**Trypanosoma brucei AMP deaminase, putative (Tb927.9.9740)**

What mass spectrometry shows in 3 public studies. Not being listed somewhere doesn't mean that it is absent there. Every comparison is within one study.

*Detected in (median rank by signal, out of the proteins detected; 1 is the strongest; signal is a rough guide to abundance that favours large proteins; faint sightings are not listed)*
  cultured cells; no. 1700 of 3700 (2 studies, 1600 to 1700)
  bloodstream form; no. 2000 of 3900 (1 study)

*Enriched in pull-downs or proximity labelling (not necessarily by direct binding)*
  CARP3-BirA* proximity labelling vs control [streptavidin pull-downs from Trypanosoma brucei bloodstream forms]: 9.7x (n=3)